## Tc00.1047053511727.120 ethanolamine-phosphate cytidylyltransferase in Trypanosoma cruzi

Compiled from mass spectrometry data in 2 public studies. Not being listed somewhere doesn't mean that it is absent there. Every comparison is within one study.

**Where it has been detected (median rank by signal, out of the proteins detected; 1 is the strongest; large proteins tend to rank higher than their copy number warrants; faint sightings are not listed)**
- epimastigotes: #1500 of 7500 (1 study)
- cultured cells: #900 of 1900 (1 study)
- amastigotes: #1800 of 4700 (1 study)
- trypomastigotes: #1800 of 3400 (1 study)